== Equus caballus Uncharacterized protein (RPLP1) ==

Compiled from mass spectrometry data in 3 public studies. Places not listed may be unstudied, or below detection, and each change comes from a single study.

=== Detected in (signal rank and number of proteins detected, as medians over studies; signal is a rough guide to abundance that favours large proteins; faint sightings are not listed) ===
* articular cartilage; no. 420 of 3000 (1 study)
* left atrium; no. 980 of 4500 (1 study)
* left ventricle; no. 990 of 4500 (1 study)
* right ventricle; no. 1000 of 4600 (1 study)
* right atrium; no. 1400 of 4800 (1 study)
* myofibroblasts; no. 1500 of 3200 (1 study)